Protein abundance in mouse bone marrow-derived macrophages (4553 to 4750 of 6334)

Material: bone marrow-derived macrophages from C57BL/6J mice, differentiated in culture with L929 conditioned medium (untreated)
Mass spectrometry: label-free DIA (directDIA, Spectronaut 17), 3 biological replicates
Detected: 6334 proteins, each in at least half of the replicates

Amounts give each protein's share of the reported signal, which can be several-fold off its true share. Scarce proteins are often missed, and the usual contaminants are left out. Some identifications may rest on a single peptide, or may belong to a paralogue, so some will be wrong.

| Gene | Protein | Share (ppm) | Seen in |
| --- | --- | --- | --- |
| Cyld | Ubiquitin carboxyl-terminal hydrolase CYLD | 17 | 3/3 |
| Fanci | Fanconi anemia group I protein homolog | 17 | 3/3 |
| Yif1a | Protein YIF1A | 17 | 3/3 |
| Hfe | Hereditary hemochromatosis protein homolog | 17 | 3/3 |
| Fabp7 | Fatty acid-binding protein, brain | 17 | 3/3 |
| Mt1 | Metallothionein-1 | 17 | 3/3 |
| Mrpl44 | Large ribosomal subunit protein mL44 | 17 | 3/3 |
| Get1 | Guided entry of tail-anchored proteins factor 1 | 17 | 2/3 |
| Dhrsx | Polyprenol dehydrogenase | 17 | 3/3 |
| Fbxw11 | F-box/WD repeat-containing protein 11 | 17 | 3/3 |
| Usp16 | Ubiquitin carboxyl-terminal hydrolase 16 | 17 | 3/3 |
| Sirt7 | NAD-dependent protein deacetylase sirtuin-7 | 17 | 3/3 |
| Rnf7 | RING-box protein 2 | 17 | 3/3 |
| Creld1 | Protein disulfide isomerase Creld1 | 17 | 3/3 |
| Cript | Cysteine-rich PDZ-binding protein | 17 | 3/3 |
| Smad4 | Mothers against decapentaplegic homolog 4 | 17 | 3/3 |
| Trrap | Transformation/transcription domain-associated protein | 17 | 3/3 |
| Tmem259 | Membralin | 17 | 3/3 |
| Msrb1 | Methionine-R-sulfoxide reductase B1 | 17 | 3/3 |
| Ubr5 | E3 ubiquitin-protein ligase UBR5 | 17 | 3/3 |
| Fam3a | Protein FAM3A | 17 | 3/3 |
| Asb6 | Ankyrin repeat and SOCS box protein 6 | 17 | 3/3 |
| Mrpl51 | Large ribosomal subunit protein mL51 | 17 | 2/3 |
| Ocrl | Inositol polyphosphate 5-phosphatase OCRL | 17 | 3/3 |
| Bcl2l13 | Bcl-2-like protein 13 | 16 | 3/3 |
| Maea | E3 ubiquitin-protein transferase MAEA | 16 | 3/3 |
| Snx18 | Sorting nexin-18 | 16 | 3/3 |
| Ccr5 | C-C chemokine receptor type 5 | 16 | 3/3 |
| Rmnd5a | E3 ubiquitin-protein ligase RMND5A | 16 | 3/3 |
| Ddi1 | Protein DDI1 homolog 1 | 16 | 3/3 |
| Dgat1 | Diacylglycerol O-acyltransferase 1 | 16 | 3/3 |
| Erlec1 | Endoplasmic reticulum lectin 1 | 16 | 3/3 |
| Rnf123 | E3 ubiquitin-protein ligase RNF123 | 16 | 3/3 |
| Tmem41b | Transmembrane protein 41B | 16 | 3/3 |
| Mob1a | MOB kinase activator 1A | 16 | 2/3 |
| Dnttip1 | Deoxynucleotidyltransferase terminal-interacting protein 1 | 16 | 3/3 |
| Ints7 | Integrator complex subunit 7 | 16 | 3/3 |
| Carnmt1 | Carnosine N-methyltransferase | 16 | 3/3 |
| Phip | PH-interacting protein | 16 | 3/3 |
| Slc35e1 | Solute carrier family 35 member E1 | 16 | 3/3 |
| Vma12 | Vacuolar ATPase assembly protein VMA12 | 16 | 3/3 |
| Alkbh5 | RNA demethylase ALKBH5 | 16 | 3/3 |
| Mprip | Myosin phosphatase Rho-interacting protein | 16 | 3/3 |
| Dimt1 | Dimethyladenosine transferase | 16 | 3/3 |
| Anapc1 | Anaphase-promoting complex subunit 1 | 16 | 3/3 |
| Psd3 | PH and SEC7 domain-containing protein 3 | 16 | 3/3 |
| Cdc34 | Ubiquitin-conjugating enzyme E2 R1 | 16 | 3/3 |
| Ipo13 | Importin-13 | 16 | 3/3 |
| Scd2 | Stearoyl-CoA desaturase 2 | 16 | 3/3 |
| Tbc1d23 | TBC1 domain family member 23 | 16 | 3/3 |
| Ovca2 | Esterase OVCA2 | 16 | 3/3 |
| Gna12 | Guanine nucleotide-binding protein subunit alpha-12 | 16 | 3/3 |
| Suds3 | Sin3 histone deacetylase corepressor complex component SDS3 | 16 | 3/3 |
| Bod1l | Biorientation of chromosomes in cell division protein 1-like 1 | 16 | 3/3 |
| Guf1 | Translation factor Guf1, mitochondrial | 16 | 3/3 |
| Mknk1 | MAP kinase-interacting serine/threonine-protein kinase 1 | 16 | 3/3 |
| Pcid2 | PCI domain-containing protein 2 | 16 | 3/3 |
| Psmg4 | Proteasome assembly chaperone 4 | 16 | 3/3 |
| Ripk2 | Receptor-interacting serine/threonine-protein kinase 2 | 16 | 3/3 |
| Engase | Cytosolic endo-beta-N-acetylglucosaminidase | 16 | 3/3 |
| Ak1 | Adenylate kinase isoenzyme 1 | 16 | 3/3 |
| Zfr | Zinc finger RNA-binding protein | 16 | 3/3 |
| Med1 | Mediator of RNA polymerase II transcription subunit 1 | 16 | 3/3 |
| Haus4 | HAUS augmin-like complex subunit 4 | 16 | 3/3 |
| Gtf3c5 | General transcription factor 3C polypeptide 5 | 16 | 3/3 |
| Trim3 | Tripartite motif-containing protein 3 | 16 | 3/3 |
| Hcfc2 | Host cell factor 2 | 16 | 3/3 |
| Armt1 | Damage-control phosphatase ARMT1 | 16 | 3/3 |
| Clec2d | C-type lectin domain family 2 member D | 16 | 3/3 |
| Ralgapa2 | Ral GTPase-activating protein subunit alpha-2 | 16 | 3/3 |
| Ints11 | Integrator complex subunit 11 | 16 | 3/3 |
| Sfr1 | Swi5-dependent recombination DNA repair protein 1 homolog | 16 | 3/3 |
| Taok2 | Serine/threonine-protein kinase TAO2 | 16 | 3/3 |
| Borcs6 | BLOC-1-related complex subunit 6 | 16 | 3/3 |
| Fignl1 | Fidgetin-like protein 1 | 16 | 3/3 |
| Gtf3c4 | General transcription factor 3C polypeptide 4 | 16 | 3/3 |
| Fam20b | Glycosaminoglycan xylosylkinase | 16 | 3/3 |
| Mrps2 | Small ribosomal subunit protein uS2m | 16 | 3/3 |
| Reps1 | RalBP1-associated Eps domain-containing protein 1 | 16 | 3/3 |
| Slc28a2 | Sodium/nucleoside cotransporter 2 | 16 | 2/3 |
| Abcb11 | Bile salt export pump | 16 | 3/3 |
| Plxnc1 | Plexin-C1 | 16 | 3/3 |
| Gfer | FAD-linked sulfhydryl oxidase ALR | 16 | 3/3 |
| Dcaf13 | DDB1- and CUL4-associated factor 13 | 16 | 3/3 |
| Cibar1 | CBY1-interacting BAR domain-containing protein 1 | 16 | 2/3 |
| Wdr46 | WD repeat-containing protein 46 | 16 | 3/3 |
| Cd99l2 | CD99 antigen-like protein 2 | 16 | 3/3 |
| Arih2 | E3 ubiquitin-protein ligase ARIH2 | 16 | 3/3 |
| Med22 | Mediator of RNA polymerase II transcription subunit 22 | 16 | 3/3 |
| Arpc1a | Actin-related protein 2/3 complex subunit 1A | 16 | 3/3 |
| Fdx1 | Adrenodoxin, mitochondrial | 16 | 3/3 |
| Abcb8 | Mitochondrial potassium channel ATP-binding subunit | 16 | 3/3 |
| Kti12 | Protein KTI12 homolog | 16 | 3/3 |
| Tmem167b | Protein kish-B | 16 | 3/3 |
| Isca2 | Iron-sulfur cluster assembly 2 homolog, mitochondrial | 16 | 3/3 |
| Pusl1 | tRNA pseudouridine synthase-like 1 | 16 | 3/3 |
| Dmap1 | DNA methyltransferase 1-associated protein 1 | 16 | 3/3 |
| Ltv1 | Protein LTV1 homolog | 16 | 3/3 |
| Dhps | Deoxyhypusine synthase | 16 | 3/3 |
| Xpnpep3 | Xaa-Pro aminopeptidase 3 | 16 | 3/3 |
| Tlr8 | Toll-like receptor 8 | 16 | 3/3 |
| Cnot7 | CCR4-NOT transcription complex subunit 7 | 16 | 3/3 |
| Tlr3 | Toll-like receptor 3 | 16 | 3/3 |
| Mrps21 | Small ribosomal subunit protein bS21m | 16 | 3/3 |
| Prorsd1 | Prolyl-tRNA synthetase associated domain-containing protein 1 | 16 | 3/3 |
| Pten | Phosphatidylinositol 3,4,5-trisphosphate 3-phosphatase and dual-specificity protein phosphatase PTEN | 16 | 3/3 |
| Lars2 | Probable leucine--tRNA ligase, mitochondrial | 16 | 3/3 |
| Homer3 | Homer protein homolog 3 | 16 | 3/3 |
| Zfand2b | AN1-type zinc finger protein 2B | 16 | 3/3 |
| Stk11 | Serine/threonine-protein kinase STK11 | 16 | 3/3 |
| Parl | Presenilin-associated rhomboid-like protein, mitochondrial | 16 | 3/3 |
| Pop4 | Ribonuclease P protein subunit p29 | 16 | 3/3 |
| Cstf2t | Cleavage stimulation factor subunit 2 tau variant | 16 | 3/3 |
| Ints14 | Integrator complex subunit 14 | 16 | 3/3 |
| Prl7c1 | Prolactin-7C1 | 16 | 3/3 |
| Rcl1 | RNA 3'-terminal phosphate cyclase-like protein | 16 | 3/3 |
| Gss | Glutathione synthetase | 16 | 3/3 |
| Mif4gd | MIF4G domain-containing protein | 16 | 3/3 |
| Nfkbia | NF-kappa-B inhibitor alpha | 16 | 3/3 |
| Timm17a | Mitochondrial import inner membrane translocase subunit Tim17-A | 16 | 3/3 |
| Ndufb1 | NADH dehydrogenase [ubiquinone] 1 beta subcomplex subunit 1 | 16 | 3/3 |
| Osbp2 | Oxysterol-binding protein 2 | 16 | 2/3 |
| Pc | Pyruvate carboxylase, mitochondrial | 16 | 3/3 |
| Noc3l | Nucleolar complex protein 3 homolog | 15 | 3/3 |
| Cdc40 | Pre-mRNA-processing factor 17 | 15 | 3/3 |
| Gng2 | Guanine nucleotide-binding protein G(I)/G(S)/G(O) subunit gamma-2 | 15 | 3/3 |
| Alkbh3 | Alpha-ketoglutarate-dependent dioxygenase alkB homolog 3 | 15 | 3/3 |
| Tbck | TBC domain-containing protein kinase-like protein | 15 | 3/3 |
| Znrf2 | E3 ubiquitin-protein ligase ZNRF2 | 15 | 3/3 |
| Gtf2e1 | General transcription factor IIE subunit 1 | 15 | 3/3 |
| Nostrin | Nostrin | 15 | 3/3 |
| Ccdc86 | Coiled-coil domain-containing protein 86 | 15 | 3/3 |
| Zmiz1 | Zinc finger MIZ domain-containing protein 1 | 15 | 3/3 |
| Smdt1 | Essential MCU regulator, mitochondrial | 15 | 3/3 |
| Elmod2 | ELMO domain-containing protein 2 | 15 | 2/3 |
| Rnf5 | E3 ubiquitin-protein ligase RNF5 | 15 | 2/3 |
| Nrbf2 | Nuclear receptor-binding factor 2 | 15 | 3/3 |
| Golga4 | Golgin subfamily A member 4 | 15 | 3/3 |
| Maoa | Amine oxidase [flavin-containing] A | 15 | 3/3 |
| Rnf121 | E3 ubiquitin ligase Rnf121 | 15 | 3/3 |
| Gfm2 | Ribosome-releasing factor 2, mitochondrial | 15 | 3/3 |
| Ctdsp1 | Carboxy-terminal domain RNA polymerase II polypeptide A small phosphatase 1 | 15 | 3/3 |
| Slc38a2 | Sodium-coupled neutral amino acid symporter 2 | 15 | 3/3 |
| Crtc2 | CREB-regulated transcription coactivator 2 | 15 | 2/3 |
| Ngdn | Neuroguidin | 15 | 3/3 |
| H2-Ab1 | H-2 class II histocompatibility antigen, A beta chain | 15 | 3/3 |
| Wwp2 | NEDD4-like E3 ubiquitin-protein ligase WWP2 | 15 | 3/3 |
| Phf2 | Lysine-specific demethylase PHF2 | 15 | 3/3 |
| Rilpl2 | RILP-like protein 2 | 15 | 3/3 |
| Phactr4 | Phosphatase and actin regulator 4 | 15 | 3/3 |
| Bin3 | Bridging integrator 3 | 15 | 3/3 |
| Vps37a | Vacuolar protein sorting-associated protein 37A | 15 | 3/3 |
| Tsen34 | tRNA-splicing endonuclease subunit Sen34 | 15 | 3/3 |
| Plaur | Urokinase plasminogen activator surface receptor | 15 | 3/3 |
| Abhd17b | Alpha/beta hydrolase domain-containing protein 17B | 15 | 3/3 |
| Rpl37 | Large ribosomal subunit protein eL37 | 15 | 3/3 |
| Rps6ka4 | Ribosomal protein S6 kinase alpha-4 | 15 | 3/3 |
| Brap | BRCA1-associated protein | 15 | 3/3 |
| Gdf15 | Growth/differentiation factor 15 | 15 | 3/3 |
| Pnpo | Pyridoxine-5'-phosphate oxidase | 15 | 3/3 |
| Cd5l | CD5 antigen-like | 15 | 3/3 |
| Ercc4 | DNA repair endonuclease XPF | 15 | 3/3 |
| Mrps31 | Small ribosomal subunit protein mS31 | 15 | 3/3 |
| Jtb | Protein JTB | 15 | 3/3 |
| Mrps18a | Large ribosomal subunit protein mL66 | 15 | 3/3 |
| Cdca5 | Sororin | 15 | 3/3 |
| Galnt12 | Polypeptide N-acetylgalactosaminyltransferase 12 | 15 | 3/3 |
| Arl6ip1 | ADP-ribosylation factor-like protein 6-interacting protein 1 | 15 | 3/3 |
| Spout1 | 28S rRNA (uridine-N(3))-methyltransferase | 15 | 3/3 |
| Capn7 | Calpain-7 | 15 | 3/3 |
| Ferry3 | FERRY endosomal RAB5 effector complex subunit 3 | 15 | 3/3 |
| Nab2 | NGFI-A-binding protein 2 | 15 | 3/3 |
| Akap13 | A-kinase anchor protein 13 | 15 | 3/3 |
| Ell | RNA polymerase II elongation factor ELL | 15 | 3/3 |
| Med9 | Mediator of RNA polymerase II transcription subunit 9 | 15 | 3/3 |
| Rrp15 | RRP15-like protein | 15 | 3/3 |
| Avl9 | Late secretory pathway protein AVL9 homolog | 15 | 3/3 |
| Fam89b | Leucine repeat adapter protein 25 | 15 | 3/3 |
| Noc4l | Nucleolar complex protein 4 homolog | 15 | 3/3 |
| Nkiras2 | NF-kappa-B inhibitor-interacting Ras-like protein 2 | 15 | 3/3 |
| Selenoo | Protein adenylyltransferase SelO, mitochondrial | 15 | 3/3 |
| Polr1f | DNA-directed RNA polymerase I subunit RPA43 | 15 | 3/3 |
| Q9QXA1 |  | 15 | 3/3 |
| Bri3 | Membrane protein BRI3 | 15 | 3/3 |
| Chd1 | Chromodomain-helicase-DNA-binding protein 1 | 15 | 3/3 |
| Dlg2 | Disks large homolog 2 | 15 | 2/3 |
| Ppp1r11 | E3 ubiquitin-protein ligase PPP1R11 | 15 | 3/3 |
| Tlk1 | Serine/threonine-protein kinase tousled-like 1 | 15 | 3/3 |
| Pdcd2 | Programmed cell death protein 2 | 15 | 3/3 |
| Trappc9 | Trafficking protein particle complex subunit 9 | 15 | 3/3 |
| Rnf2 | E3 ubiquitin-protein ligase RING2 | 15 | 3/3 |
| Lrrc41 | Leucine-rich repeat-containing protein 41 | 15 | 3/3 |
| Atf2 | Cyclic AMP-dependent transcription factor ATF-2 | 15 | 3/3 |
| Aebp1 | Adipocyte enhancer-binding protein 1 | 15 | 3/3 |
| Nipsnap1 | Protein NipSnap homolog 1 | 15 | 3/3 |
| Dmac1 | Distal membrane-arm assembly complex protein 1 | 15 | 3/3 |
| Papss2 | Bifunctional 3'-phosphoadenosine 5'-phosphosulfate synthase 2 | 15 | 3/3 |
| Adck1 | AarF domain-containing protein kinase 1 | 15 | 3/3 |